**Mycolicibacterium smegmatis MSMEG_5676 (citrate synthase)**

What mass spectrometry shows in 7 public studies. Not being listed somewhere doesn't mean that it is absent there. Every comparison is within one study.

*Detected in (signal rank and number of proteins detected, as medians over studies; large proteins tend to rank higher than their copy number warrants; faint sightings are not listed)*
- cultured cells — no. 550 of 3100 (6 studies, 330 to 860)

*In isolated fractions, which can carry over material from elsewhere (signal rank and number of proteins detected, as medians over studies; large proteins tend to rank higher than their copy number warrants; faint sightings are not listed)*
- cultured cells, soluble fraction — no. 230 of 1600 (1 study)
- cultured cells, ribosomes — no. 900 of 3100 (1 study)